== A0A1D5PZM0 Uncharacterized protein in Gallus gallus ==

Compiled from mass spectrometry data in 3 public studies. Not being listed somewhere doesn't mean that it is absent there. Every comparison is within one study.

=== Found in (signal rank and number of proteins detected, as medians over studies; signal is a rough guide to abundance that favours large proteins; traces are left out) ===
  bursa of Fabricius (Gallus gallus with Reticuloendotheliosis virus): #3200 of 5600 (1 study)

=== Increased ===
  day 15 vs day 1 of chondrogenic culture — chondrogenic micromass cultures from chicken embryonic limb bud chondroprogenitor cells — 4.2-fold (n=3)

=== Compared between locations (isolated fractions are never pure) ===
  migrasomes (collagen) vs cell body — Gallus gallus embryo cells — 2.1-fold lower (n=3)